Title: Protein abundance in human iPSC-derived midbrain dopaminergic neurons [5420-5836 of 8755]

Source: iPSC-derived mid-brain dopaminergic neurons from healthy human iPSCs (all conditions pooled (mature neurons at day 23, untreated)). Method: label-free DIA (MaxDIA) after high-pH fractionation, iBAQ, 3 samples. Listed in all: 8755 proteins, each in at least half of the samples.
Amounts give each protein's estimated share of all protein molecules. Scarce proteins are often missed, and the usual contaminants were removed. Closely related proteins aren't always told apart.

5420. TIMM8B, Mitochondrial import inner membrane translocase subunit Tim8 B | 16 ppm
5421. OTULIN, Ubiquitin thioesterase otulin | 16 ppm
5422. SPR, Sepiapterin reductase | 16 ppm
5423. TRAM1, Translocating chain-associated membrane protein 1 | 16 ppm
5424. ZNF318, Zinc finger protein 318 | 16 ppm
5425. RASAL2, Ras GTPase-activating protein nGAP | 16 ppm
5426. RIMBP2, RIMS-binding protein 2 | 16 ppm
5427. PSRC1, Proline/serine-rich coiled-coil protein 1 | 16 ppm
5428. CIBAR1, CBY1-interacting BAR domain-containing protein 1 | 16 ppm
5429. CREBBP, CREB-binding protein | 16 ppm
5430. AP5B1, AP-5 complex subunit beta-1 | 16 ppm
5431. MTMR3, Phosphatidylinositol-3,5-bisphosphate 3-phosphatase MTMR3 | 16 ppm
5432. ARL5B, ADP-ribosylation factor-like protein 5B | 16 ppm
5433. URGCP, Up-regulator of cell proliferation | 16 ppm
5434. TMEM268, Transmembrane protein 268 | 16 ppm
5435. PCID2, PCI domain-containing protein 2 | 16 ppm
5436. DDX51, ATP-dependent RNA helicase DDX51 | 16 ppm
5437. GALNT7, N-acetylgalactosaminyltransferase 7 | 16 ppm
5438. PDZD11, PDZ domain-containing protein 11 | 16 ppm
5439. CCDC97, Coiled-coil domain-containing protein 97 | 16 ppm
5440. HEBP1, Heme-binding protein 1 | 16 ppm
5441. GOLGA4, Golgin subfamily A member 4 | 16 ppm
5442. SMG9, Nonsense-mediated mRNA decay factor SMG9 | 16 ppm
5443. HDAC8, Histone deacetylase 8 | 16 ppm
5444. ATCAY, Caytaxin | 16 ppm
5445. PCDHB2, Protocadherin beta-2 | 16 ppm
5446. TAX1BP1, Tax1-binding protein 1 | 16 ppm
5447. OXA1L, Mitochondrial inner membrane protein OXA1L | 16 ppm
5448. PHKA2, Phosphorylase b kinase regulatory subunit alpha, liver isoform | 16 ppm
5449. CMTR2, Cap-specific mRNA (nucleoside-2'-O-)-methyltransferase 2 | 16 ppm
5450. CDH6, Cadherin-6 | 16 ppm
5451. KLHL26, Kelch-like protein 26 | 16 ppm
5452. ACTR5, Actin-related protein 5 | 16 ppm
5453. TTBK1, Tau-tubulin kinase 1 | 16 ppm
5454. INPP5J, Phosphatidylinositol 4,5-bisphosphate 5-phosphatase A | 16 ppm
5455. MYT1L, Myelin transcription factor 1-like protein | 16 ppm
5456. MAPKAP1, Target of rapamycin complex 2 subunit MAPKAP1 | 16 ppm
5457. SEPTIN8, Septin-8 | 16 ppm
5458. MAN2A2, Alpha-mannosidase 2x | 16 ppm
5459. PSME4, Proteasome activator complex subunit 4 | 16 ppm
5460. DENND4B, DENN domain-containing protein 4B | 16 ppm
5461. ZER1, Protein zer-1 homolog | 16 ppm
5462. SIK2, Serine/threonine-protein kinase SIK2 | 16 ppm
5463. CLGN, Calmegin | 16 ppm
5464. LEMD3, Inner nuclear membrane protein Man1 | 16 ppm
5465. GNB1L, Guanine nucleotide-binding protein subunit beta-like protein 1 | 16 ppm
5466. TTL, Tubulin--tyrosine ligase | 16 ppm
5467. PCDH19, Protocadherin-19 | 16 ppm
5468. AATF, Protein AATF | 16 ppm
5469. RPS6KB1, Ribosomal protein S6 kinase beta-1 | 16 ppm
5470. TUFT1, Tuftelin | 16 ppm
5471. MTG2, Mitochondrial ribosome-associated GTPase 2 | 16 ppm
5472. DOLK, Dolichol kinase | 16 ppm
5473. PPHLN1, Periphilin-1 | 16 ppm
5474. CCDC32, Coiled-coil domain-containing protein 32 | 16 ppm
5475. GUCY1A1, Guanylate cyclase soluble subunit alpha-1 | 16 ppm
5476. PRKAB1, 5'-AMP-activated protein kinase subunit beta-1 | 16 ppm
5477. PEX7, Peroxisomal targeting signal 2 receptor | 16 ppm
5478. TSPYL4, Testis-specific Y-encoded-like protein 4 | 16 ppm
5479. HDDC2, 5'-deoxynucleotidase HDDC2 | 16 ppm
5480. SLC35B1, Solute carrier family 35 member B1 | 16 ppm
5481. NOS1AP, Carboxyl-terminal PDZ ligand of neuronal nitric oxide synthase protein | 16 ppm
5482. SCRT1, Transcriptional repressor scratch 1 | 16 ppm
5483. DOP1B, Protein DOP1B | 16 ppm
5484. NATD1, Protein NATD1 | 16 ppm
5485. JAKMIP2, Janus kinase and microtubule-interacting protein 2 | 16 ppm
5486. CPSF4, Cleavage and polyadenylation specificity factor subunit 4 | 16 ppm
5487. SPARC, SPARC | 16 ppm
5488. KAT7, Histone acetyltransferase KAT7 | 16 ppm
5489. MARK4, MAP/microtubule affinity-regulating kinase 4 | 16 ppm
5490. ARHGAP28, Rho GTPase-activating protein 28 | 16 ppm
5491. CRPPA, D-ribitol-5-phosphate cytidylyltransferase | 16 ppm
5492. C17orf75, Protein Njmu-R1 | 16 ppm
5493. ZNF148, Zinc finger protein 148 | 16 ppm
5494. PNPLA6, Patatin-like phospholipase domain-containing protein 6 | 16 ppm
5495. OSBP2, Oxysterol-binding protein 2 | 16 ppm
5496. SELENOO, Protein adenylyltransferase SelO, mitochondrial | 16 ppm
5497. FBXW9, F-box/WD repeat-containing protein 9 | 16 ppm
5498. ERAL1, GTPase Era, mitochondrial | 16 ppm
5499. MICU2, Calcium uptake protein 2, mitochondrial | 16 ppm
5500. IPO8, Importin-8 | 16 ppm
5501. DOCK4, Dedicator of cytokinesis protein 4 | 16 ppm
5502. MARK3, MAP/microtubule affinity-regulating kinase 3 | 16 ppm
5503. SLC9A1, Sodium/hydrogen exchanger 1 | 16 ppm
5504. AKAP1, A-kinase anchor protein 1, mitochondrial | 16 ppm
5505. SERINC1, Serine incorporator 1 | 16 ppm
5506. RGL2, Ral guanine nucleotide dissociation stimulator-like 2 | 16 ppm
5507. LOC114841035, Uncharacterized protein | 16 ppm
5508. SHD, SH2 domain-containing adapter protein D | 15 ppm
5509. MIEF1, Mitochondrial dynamics protein MIEF1 | 15 ppm
5510. ADARB1, Double-stranded RNA-specific editase 1 | 15 ppm
5511. TYMS, Thymidylate synthase | 15 ppm
5512. TAF4, Transcription initiation factor TFIID subunit 4 | 15 ppm
5513. CEP170B, Centrosomal protein of 170 kDa protein B | 15 ppm
5514. LHX3/LHX4, LIM/homeobox protein Lhx3 | 15 ppm
5515. PTPN5, Tyrosine-protein phosphatase non-receptor type 5 | 15 ppm
5516. TMEM132B, Transmembrane protein 132B | 15 ppm
5517. ELOA, Elongin-A | 15 ppm
5518. DHX35, Probable ATP-dependent RNA helicase DHX35 | 15 ppm
5519. C3orf33, Protein C3orf33 | 15 ppm
5520. AS3MT, Arsenite methyltransferase | 15 ppm
5521. CDK8, Cyclin-dependent kinase 8 | 15 ppm
5522. WNT7A, Protein Wnt-7a | 15 ppm
5523. CCT6B, T-complex protein 1 subunit zeta-2 | 15 ppm
5524. DNAJB14, DnaJ homolog subfamily B member 14 | 15 ppm
5525. TENM3, Teneurin-3 | 15 ppm
5526. FBXL2, F-box/LRR-repeat protein 2 | 15 ppm
5527. UBN2, Ubinuclein-2 | 15 ppm
5528. PKIG, cAMP-dependent protein kinase inhibitor gamma | 15 ppm
5529. EIF4EBP1, Eukaryotic translation initiation factor 4E-binding protein 1 | 15 ppm
5530. TXN2, Thioredoxin, mitochondrial | 15 ppm, seen in 2 of 3
5531. POLG2, DNA polymerase subunit gamma-2 | 15 ppm
5532. HACE1, E3 ubiquitin-protein ligase HACE1 | 15 ppm
5533. IKBKB, Inhibitor of nuclear factor kappa-B kinase subunit beta | 15 ppm
5534. RFK, Riboflavin kinase | 15 ppm
5535. KLHDC10, Kelch domain-containing protein 10 | 15 ppm
5536. CNTNAP4, Contactin-associated protein-like 4 | 15 ppm
5537. RRP12, RRP12-like protein | 15 ppm
5538. MXRA8, Matrix remodeling-associated protein 8 | 15 ppm
5539. BTF3, Transcription factor BTF3 | 15 ppm
5540. COA1, Cytochrome c oxidase assembly factor 1 homolog | 15 ppm
5541. DACH2, Dachshund homolog 2 | 15 ppm
5542. GABRA3, Gamma-aminobutyric acid receptor subunit alpha-3 | 15 ppm
5543. CD46, Membrane cofactor protein | 15 ppm
5544. TAF5, Transcription initiation factor TFIID subunit 5 | 15 ppm
5545. PURG, Purine-rich element-binding protein gamma | 15 ppm
5546. RNF31, E3 ubiquitin-protein ligase RNF31 | 15 ppm
5547. UBAP1, Ubiquitin-associated protein 1 | 15 ppm
5548. RAB37, Ras-related protein Rab-37 | 15 ppm, seen in 2 of 3
5549. STXBP5, Syntaxin-binding protein 5 | 15 ppm
5550. TMEM143, Transmembrane protein 143 | 15 ppm
5551. MEA1, Male-enhanced antigen 1 | 15 ppm
5552. TRIP10, Cdc42-interacting protein 4 | 15 ppm
5553. TTLL1, Polyglutamylase complex subunit TTLL1 | 15 ppm
5554. PTGIS, Prostacyclin synthase | 15 ppm
5555. ERICH1, Glutamate-rich protein 1 | 15 ppm, seen in 2 of 3
5556. FER, Tyrosine-protein kinase Fer | 15 ppm
5557. URB2, Unhealthy ribosome biogenesis protein 2 homolog | 15 ppm
5558. ICMT, Protein-S-isoprenylcysteine O-methyltransferase | 15 ppm
5559. DTD2, D-aminoacyl-tRNA deacylase 2 | 15 ppm
5560. SLITRK1, SLIT and NTRK-like protein 1 | 15 ppm
5561. PDZD4, PDZ domain-containing protein 4 | 15 ppm
5562. SORL1, Sortilin-related receptor | 15 ppm
5563. MTMR6, Phosphatidylinositol-3,5-bisphosphate 3-phosphatase MTMR6 | 15 ppm
5564. HDAC1, Histone deacetylase 1 | 15 ppm
5565. ISG20L2, Interferon-stimulated 20 kDa exonuclease-like 2 | 15 ppm
5566. DCHS1, Protocadherin-16 | 15 ppm
5567. DNER, Delta and Notch-like epidermal growth factor-related receptor | 15 ppm
5568. ARNT2, Aryl hydrocarbon receptor nuclear translocator 2 | 15 ppm
5569. STOM, Stomatin | 15 ppm
5570. GYG2, Glycogenin-2 | 15 ppm
5571. SAMD4B, Protein Smaug homolog 2 | 15 ppm
5572. BLVRB, Flavin reductase (NADPH) | 15 ppm
5573. SLC5A3, Sodium/myo-inositol cotransporter | 15 ppm
5574. PLEKHJ1, Sesquipedalian | 15 ppm
5575. SELENON, Selenoprotein N | 15 ppm
5576. MRGBP, MRG/MORF4L-binding protein | 15 ppm
5577. CDC37L1, Hsp90 co-chaperone Cdc37-like 1 | 15 ppm
5578. CCDC88C, Protein Daple | 15 ppm
5579. POLR2D, DNA-directed RNA polymerase II subunit RPB4 | 15 ppm
5580. SRPX, Sushi repeat-containing protein SRPX | 15 ppm
5581. POFUT2, GDP-fucose protein O-fucosyltransferase 2 | 15 ppm
5582. OPHN1, Oligophrenin-1 | 15 ppm
5583. MGAT2, Alpha-1,6-mannosyl-glycoprotein 2-beta-N-acetylglucosaminyltransferase | 15 ppm
5584. RSF1, Remodeling and spacing factor 1 | 15 ppm
5585. CA14, Carbonic anhydrase 14 | 15 ppm
5586. RBCK1, RanBP-type and C3HC4-type zinc finger-containing protein 1 | 15 ppm
5587. NEPRO, Nucleolus and neural progenitor protein | 15 ppm
5588. MLLT11, Protein AF1q | 15 ppm
5589. ZNF800, Zinc finger protein 800 | 15 ppm
5590. CNOT11, CCR4-NOT transcription complex subunit 11 | 15 ppm
5591. SMIM10L1, Small integral membrane protein 10-like protein 1 | 15 ppm
5592. GLA, Alpha-galactosidase A | 15 ppm
5593. SALL3, Sal-like protein 3 | 15 ppm
5594. WDR46, WD repeat-containing protein 46 | 15 ppm
5595. RPH3A, Rabphilin-3A | 15 ppm
5596. NPTXR, Neuronal pentraxin receptor | 15 ppm
5597. TFB2M, Dimethyladenosine transferase 2, mitochondrial | 15 ppm
5598. TMEM178B, Transmembrane protein 178B | 15 ppm
5599. UBR2, E3 ubiquitin-protein ligase UBR2 | 15 ppm
5600. UTP11, Probable U3 small nucleolar RNA-associated protein 11 | 15 ppm
5601. ZC4H2, Zinc finger C4H2 domain-containing protein | 15 ppm
5602. RWDD2A, RWD domain-containing protein 2A | 15 ppm
5603. MYT1, Myelin transcription factor 1 | 15 ppm
5604. SLC67A1, Solute carrier family 67 member A1 | 15 ppm
5605. USP19, Ubiquitin carboxyl-terminal hydrolase 19 | 15 ppm
5606. ORC4, Origin recognition complex subunit 4 | 15 ppm
5607. RAB41, Ras-related protein Rab-41 | 15 ppm
5608. ZNF362, Zinc finger protein 362 | 15 ppm
5609. CWC22, Pre-mRNA-splicing factor CWC22 homolog | 15 ppm
5610. MKRN3, E3 ubiquitin-protein ligase makorin-3 | 15 ppm
5611. TOPBP1, DNA topoisomerase 2-binding protein 1 | 15 ppm
5612. SLC30A6, Zinc transporter 6 | 15 ppm
5613. MUC5B, Mucin-5B | 15 ppm
5614. RCC1L, RCC1-like G exchanging factor-like protein | 15 ppm
5615. TVP23C/TVP23B, Golgi apparatus membrane protein TVP23 homolog C | 15 ppm
5616. ENGASE, Cytosolic endo-beta-N-acetylglucosaminidase | 15 ppm
5617. ELAPOR2, Endosome/lysosome-associated apoptosis and autophagy regulator family member 2 | 15 ppm
5618. CLUH, Clustered mitochondria protein homolog | 15 ppm
5619. PCDH17, Protocadherin-17 | 15 ppm
5620. SWAP70, Switch-associated protein 70 | 15 ppm
5621. NOL3, Nucleolar protein 3 | 15 ppm
5622. MIB1, E3 ubiquitin-protein ligase MIB1 | 15 ppm
5623. KCMF1, E3 ubiquitin-protein ligase KCMF1 | 15 ppm
5624. SCN3A, Sodium channel protein type 3 subunit alpha | 15 ppm
5625. NSMCE3, Non-structural maintenance of chromosomes element 3 homolog | 15 ppm
5626. MTMR4, Phosphatidylinositol-3,5-bisphosphate 3-phosphatase MTMR4 | 15 ppm
5627. KIAA1143, Uncharacterized protein KIAA1143 | 15 ppm
5628. TFDP1, Transcription factor Dp-1 | 15 ppm
5629. NVL, Nuclear valosin-containing protein-like | 15 ppm
5630. TUB, Tubby protein homolog | 15 ppm
5631. LZTS3, Leucine zipper putative tumor suppressor 3 | 15 ppm
5632. HYPK, Huntingtin-interacting protein K | 15 ppm
5633. FIGNL2, Fidgetin-like protein 2 | 15 ppm
5634. NCAPD2, Condensin complex subunit 1 | 15 ppm
5635. DNAJC17, DnaJ homolog subfamily C member 17 | 15 ppm
5636. TRMT11, tRNA (guanine(10)-N(2))-methyltransferase TRMT11 | 15 ppm
5637. RGS17, Regulator of G-protein signaling 17 | 15 ppm
5638. THG1L, Probable tRNA(His) guanylyltransferase | 15 ppm
5639. LRBA, Lipopolysaccharide-responsive and beige-like anchor protein | 15 ppm
5640. LUZP1, Leucine zipper protein 1 | 15 ppm
5641. DGKQ, Diacylglycerol kinase theta | 15 ppm
5642. STK25, Serine/threonine-protein kinase 25 | 15 ppm
5643. NHSL1, NHS-like protein 1 | 15 ppm, seen in 2 of 3
5644. PPP1R11, E3 ubiquitin-protein ligase PPP1R11 | 15 ppm
5645. ZNFX1, NFX1-type zinc finger-containing protein 1 | 15 ppm
5646. LYAR, Cell growth-regulating nucleolar protein | 15 ppm
5647. ATG16L1, Autophagy-related protein 16-1 | 15 ppm
5648. LRIG2, Leucine-rich repeats and immunoglobulin-like domains protein 2 | 15 ppm
5649. HS6ST1, Heparan-sulfate 6-O-sulfotransferase 1 | 15 ppm
5650. PLTP, Phospholipid transfer protein | 15 ppm
5651. CCDC50, Coiled-coil domain-containing protein 50 | 15 ppm
5652. PNPLA4, Patatin-like phospholipase domain-containing protein 4 | 15 ppm
5653. PXYLP1, 2-phosphoxylose phosphatase 1 | 15 ppm
5654. SFSWAP, Splicing factor, suppressor of white-apricot homolog | 14 ppm
5655. FAM91A1, Protein FAM91A1 | 14 ppm
5656. SEMA3C, Semaphorin-3C | 14 ppm
5657. JAM2, Junctional adhesion molecule B | 14 ppm
5658. ECSIT, Evolutionarily conserved signaling intermediate in Toll pathway, mitochondrial | 14 ppm
5659. PLIN2, Perilipin-2 | 14 ppm
5660. CNTN2, Contactin-2 | 14 ppm
5661. MED24, Mediator of RNA polymerase II transcription subunit 24 | 14 ppm
5662. RNF123, E3 ubiquitin-protein ligase RNF123 | 14 ppm
5663. BMP1, Bone morphogenetic protein 1 | 14 ppm
5664. FAM234B, Protein FAM234B | 14 ppm
5665. MKNK1, MAP kinase-interacting serine/threonine-protein kinase 1 | 14 ppm
5666. TMEM74B, Transmembrane protein 74B | 14 ppm
5667. ENPP4, Bis(5'-adenosyl)-triphosphatase ENPP4 | 14 ppm
5668. SRPK1, SRSF protein kinase 1 | 14 ppm
5669. SRCAP, Helicase SRCAP | 14 ppm
5670. CBX2, Chromobox protein homolog 2 | 14 ppm
5671. PWWP3A, PWWP domain-containing DNA repair factor 3A | 14 ppm
5672. CRLF1, Cytokine receptor-like factor 1 | 14 ppm
5673. GPRC5B, G-protein coupled receptor family C group 5 member B | 14 ppm
5674. BRPF3, Bromodomain and PHD finger-containing protein 3 | 14 ppm
5675. KCTD21, BTB/POZ domain-containing protein KCTD21 | 14 ppm
5676. ZNF667, Zinc finger protein 667 | 14 ppm
5677. DHRS4, Dehydrogenase/reductase SDR family member 4 | 14 ppm
5678. SMAD1, Mothers against decapentaplegic homolog 1 | 14 ppm
5679. PHF1, PHD finger protein 1 | 14 ppm
5680. ITM2C, Integral membrane protein 2C | 14 ppm
5681. TMF1, TATA element modulatory factor | 14 ppm
5682. GUF1, Translation factor GUF1, mitochondrial | 14 ppm
5683. LRFN3, Leucine-rich repeat and fibronectin type-III domain-containing protein 3 | 14 ppm
5684. ZCCHC12, Zinc finger CCHC domain-containing protein 12 | 14 ppm
5685. MTSS1, Protein MTSS 1 | 14 ppm
5686. ZNF598, E3 ubiquitin-protein ligase ZNF598 | 14 ppm
5687. DYNC2I2, Cytoplasmic dynein 2 intermediate chain 2 | 14 ppm
5688. FKBP15, FK506-binding protein 15 | 14 ppm
5689. LRRC8D, Volume-regulated anion channel subunit LRRC8D | 14 ppm
5690. EP400, E1A-binding protein p400 | 14 ppm
5691. D2HGDH, D-2-hydroxyglutarate dehydrogenase, mitochondrial | 14 ppm
5692. REXO1, RNA exonuclease 1 homolog | 14 ppm
5693. CMTR1, Cap-specific mRNA (nucleoside-2'-O-)-methyltransferase 1 | 14 ppm
5694. ARFGEF2, Brefeldin A-inhibited guanine nucleotide-exchange protein 2 | 14 ppm
5695. NCOR1, Nuclear receptor corepressor 1 | 14 ppm
5696. HLTF, Helicase-like transcription factor | 14 ppm
5697. ABLIM3, Actin-binding LIM protein 3 | 14 ppm
5698. AFF4, AF4/FMR2 family member 4 | 14 ppm
5699. TMEM231, Transmembrane protein 231 | 14 ppm
5700. MTFMT, Methionyl-tRNA formyltransferase, mitochondrial | 14 ppm
5701. LYNX1, Ly-6/neurotoxin-like protein 1 | 14 ppm
5702. PCYT1A, Choline-phosphate cytidylyltransferase A | 14 ppm
5703. MRPS30, Large ribosomal subunit protein mL65 | 14 ppm
5704. ZNF8, Zinc finger protein 8 | 14 ppm
5705. USP4, Ubiquitin carboxyl-terminal hydrolase 4 | 14 ppm
5706. XPO4, Exportin-4 | 14 ppm
5707. ARMC7, Armadillo repeat-containing protein 7 | 14 ppm
5708. GBA2, Non-lysosomal glucosylceramidase | 14 ppm
5709. RPAP2, Putative RNA polymerase II subunit B1 CTD phosphatase RPAP2 | 14 ppm
5710. LIG4, DNA ligase 4 | 14 ppm
5711. CCDC170, Coiled-coil domain-containing protein 170 | 14 ppm
5712. ZFYVE19, Abscission/NoCut checkpoint regulator | 14 ppm
5713. CALY, Neuron-specific vesicular protein calcyon | 14 ppm
5714. DDX54, ATP-dependent RNA helicase DDX54 | 14 ppm
5715. AGO3, Protein argonaute-3 | 14 ppm
5716. PCDHGB4, Protocadherin gamma-B4 | 14 ppm
5717. MED29, Mediator of RNA polymerase II transcription subunit 29 | 14 ppm
5718. ZCCHC8, Zinc finger CCHC domain-containing protein 8 | 14 ppm
5719. PPIE, Peptidyl-prolyl cis-trans isomerase E | 14 ppm
5720. PUS7L, Pseudouridylate synthase PUS7L | 14 ppm
5721. SCAF1, Splicing factor, arginine/serine-rich 19 | 14 ppm
5722. RNF25, E3 ubiquitin-protein ligase RNF25 | 14 ppm
5723. QTRT2, Queuine tRNA-ribosyltransferase accessory subunit 2 | 14 ppm
5724. SIKE1, Suppressor of IKBKE 1 | 14 ppm
5725. POLR3H, DNA-directed RNA polymerase III subunit RPC8 | 14 ppm
5726. INTS5, Integrator complex subunit 5 | 14 ppm
5727. FABP6, Gastrotropin | 14 ppm
5728. TRAPPC14, Trafficking protein particle complex subunit 14 | 14 ppm
5729. BRINP1, BMP/retinoic acid-inducible neural-specific protein 1 | 14 ppm
5730. ABCB8, Mitochondrial potassium channel ATP-binding subunit | 14 ppm
5731. WNK3, Serine/threonine-protein kinase WNK3 | 14 ppm
5732. SECISBP2L, Selenocysteine insertion sequence-binding protein 2-like | 14 ppm
5733. RETREG1, Reticulophagy regulator 1 | 14 ppm
5734. YAP1, Transcriptional coactivator YAP1 | 14 ppm
5735. LSM1, U6 snRNA-associated Sm-like protein LSm1 | 14 ppm
5736. MYO15B, Unconventional myosin-XVB | 14 ppm
5737. ASB8, Ankyrin repeat and SOCS box protein 8 | 14 ppm
5738. LAMB1, Laminin subunit beta-1 | 14 ppm
5739. MAN2B2, Epididymis-specific alpha-mannosidase | 14 ppm
5740. AP4B1, AP-4 complex subunit beta-1 | 14 ppm
5741. RELN, Reelin | 14 ppm
5742. LRRC28, Leucine-rich repeat-containing protein 28 | 14 ppm
5743. PCF11, Pre-mRNA cleavage complex 2 protein Pcf11 | 14 ppm
5744. SANBR, SANT and BTB domain regulator of class switch recombination | 14 ppm
5745. MT-ND5, NADH-ubiquinone oxidoreductase chain 5 | 14 ppm
5746. STXBP5L, Syntaxin-binding protein 5-like | 14 ppm
5747. C5orf24, UPF0461 protein C5orf24 | 14 ppm
5748. TTC33, Tetratricopeptide repeat protein 33 | 14 ppm
5749. PUM2, Pumilio homolog 2 | 14 ppm
5750. IFT140, Intraflagellar transport protein 140 homolog | 14 ppm
5751. ABCD1, ATP-binding cassette sub-family D member 1 | 14 ppm
5752. SLC26A11, Sodium-independent sulfate anion transporter | 14 ppm
5753. SMPD2, Sphingomyelin phosphodiesterase 2 | 14 ppm
5754. NT5DC3, 5'-nucleotidase domain-containing protein 3 | 14 ppm
5755. TOR2A, Torsin-2A | 14 ppm
5756. PREB, Guanine nucleotide-exchange factor SEC12 | 14 ppm
5757. NDNF, Protein NDNF | 14 ppm
5758. GPKOW, G-patch domain and KOW motifs-containing protein | 14 ppm
5759. PLEKHA6, Pleckstrin homology domain-containing family A member 6 | 14 ppm
5760. IFT56, Intraflagellar transport protein 56 | 14 ppm
5761. MRPS14, Small ribosomal subunit protein uS14m | 14 ppm
5762. PRRC2A, Protein PRRC2A | 14 ppm
5763. SLC25A40, Mitochondrial glutathione transporter SLC25A40 | 14 ppm
5764. SETD7, Histone-lysine N-methyltransferase SETD7 | 14 ppm
5765. JAK1, Tyrosine-protein kinase JAK1 | 14 ppm
5766. CNOT4, CCR4-NOT transcription complex subunit 4 | 14 ppm
5767. SRGAP1, SLIT-ROBO Rho GTPase-activating protein 1 | 14 ppm
5768. DPH5, Diphthine methyl ester synthase | 14 ppm
5769. PTRH1, Peptidyl-tRNA hydrolase | 14 ppm
5770. ELP5, Elongator complex protein 5 | 14 ppm
5771. SNTA1, Alpha-1-syntrophin | 14 ppm
5772. APBB2, Amyloid beta precursor protein binding family B member 2 | 14 ppm
5773. GALM, Galactose mutarotase | 14 ppm
5774. PTPRG, Receptor-type tyrosine-protein phosphatase gamma | 14 ppm
5775. EMC4, ER membrane protein complex subunit 4 | 14 ppm
5776. RNF150, RING finger protein 150 | 14 ppm
5777. SMYD5, Protein-lysine N-trimethyltransferase SMYD5 | 14 ppm
5778. AOX1, Aldehyde oxidase | 14 ppm
5779. CHTF18, Chromosome transmission fidelity protein 18 homolog | 14 ppm
5780. USF2, Upstream stimulatory factor 2 | 14 ppm
5781. NSG1, Neuronal vesicle trafficking-associated protein 1 | 14 ppm
5782. EOGT, EGF domain-specific O-linked N-acetylglucosamine transferase | 14 ppm
5783. UXS1, UDP-glucuronic acid decarboxylase 1 | 14 ppm
5784. MSTO1, Protein misato homolog 1 | 14 ppm
5785. MAP6D1, MAP6 domain-containing protein 1 | 14 ppm, seen in 2 of 3
5786. NRBF2, Nuclear receptor-binding factor 2 | 14 ppm
5787. ISOC2, Isochorismatase domain-containing protein 2 | 14 ppm
5788. TUBAL3, Tubulin alpha chain-like 3 | 14 ppm
5789. C1GALT1C1, C1GALT1-specific chaperone 1 | 14 ppm
5790. PRKCE, Protein kinase C epsilon type | 14 ppm
5791. ZCCHC17, Zinc finger CCHC domain-containing protein 17 | 14 ppm, seen in 2 of 3
5792. LRRC75A, Leucine-rich repeat-containing protein 75A | 14 ppm
5793. RALGAPA2, Ral GTPase-activating protein subunit alpha-2 | 14 ppm
5794. GNL3L, Guanine nucleotide-binding protein-like 3-like protein | 14 ppm
5795. HS2ST1, Heparan sulfate 2-O-sulfotransferase 1 | 14 ppm
5796. NEK1, Serine/threonine-protein kinase Nek1 | 14 ppm
5797. MET, Hepatocyte growth factor receptor | 14 ppm
5798. DPP6, A-type potassium channel modulatory protein DPP6 | 14 ppm
5799. STIM2, Stromal interaction molecule 2 | 14 ppm
5800. AMBRA1, Activating molecule in BECN1-regulated autophagy protein 1 | 14 ppm
5801. FKBPL, FK506-binding protein-like | 14 ppm
5802. PXDN, Peroxidasin homolog | 14 ppm
5803. SLC25A38, Mitochondrial glycine transporter | 14 ppm
5804. PKHD1, Fibrocystin | 14 ppm
5805. HEXIM1, Protein HEXIM1 | 14 ppm
5806. RPS6KC1, Ribosomal protein S6 kinase delta-1 | 14 ppm
5807. SLC16A3, Monocarboxylate transporter 4 | 14 ppm
5808. CNTN3, Contactin-3 | 14 ppm
5809. SAAL1, Protein SAAL1 | 13 ppm
5810. AGBL5, Cytosolic carboxypeptidase-like protein 5 | 13 ppm
5811. MOXD1, DBH-like monooxygenase protein 1 | 13 ppm
5812. TBC1D10A, TBC1 domain family member 10A | 13 ppm
5813. C14orf119, Uncharacterized protein C14orf119 | 13 ppm
5814. NUDT19, Acyl-coenzyme A diphosphatase NUDT19 | 13 ppm
5815. MFSD3, Major facilitator superfamily domain-containing protein 3 | 13 ppm
5816. CERT1, Ceramide transfer protein | 13 ppm
5817. OXR1, Oxidation resistance protein 1 | 13 ppm
5818. GRIA4, Glutamate receptor 4 | 13 ppm
5819. OSTM1, Osteopetrosis-associated transmembrane protein 1 | 13 ppm
5820. EPB41L4A, Band 4.1-like protein 4A | 13 ppm
5821. MTMR14, Phosphatidylinositol-3,5-bisphosphate 3-phosphatase MTMR14 | 13 ppm
5822. MED8, Mediator of RNA polymerase II transcription subunit 8 | 13 ppm
5823. KTI12, Protein KTI12 homolog | 13 ppm
5824. RAB43, Ras-related protein Rab-43 | 13 ppm
5825. OSCP1, Protein OSCP1 | 13 ppm
5826. MIA2, Melanoma inhibitory activity protein 2 | 13 ppm
5827. CLPTM1L, Lipid scramblase CLPTM1L | 13 ppm
5828. GDF11, Growth/differentiation factor 11 | 13 ppm
5829. RCHY1, RING finger and CHY zinc finger domain-containing protein 1 | 13 ppm
5830. LRRC8A, Volume-regulated anion channel subunit LRRC8A | 13 ppm
5831. ZFHX4, Zinc finger homeobox protein 4 | 13 ppm
5832. ODR4, Protein odr-4 homolog | 13 ppm
5833. HECW2, E3 ubiquitin-protein ligase HECW2 | 13 ppm
5834. FGD3, FYVE, RhoGEF and PH domain-containing protein 3 | 13 ppm
5835. SPATS2L, SPATS2-like protein | 13 ppm
5836. MOSPD1, Motile sperm domain-containing protein 1 | 13 ppm